== NSF – Vesicle-fusing ATPase in Felis catus [A0ABI7Y1H0] ==

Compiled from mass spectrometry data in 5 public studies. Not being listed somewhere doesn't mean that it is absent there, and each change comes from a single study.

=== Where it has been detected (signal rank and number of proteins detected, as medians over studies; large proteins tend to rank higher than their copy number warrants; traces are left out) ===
- brain [no. 48 of 1300 (1 study)]
- oocytes [no. 120 of 3200 (1 study)]
- renal cortex [no. 660 of 2600 (1 study)]
- renal medulla [no. 940 of 2400 (1 study)]
- skeletal muscle [no. 1000 of 2100 (1 study)]
- blood serum [no. 1100 of 1600 (1 study)]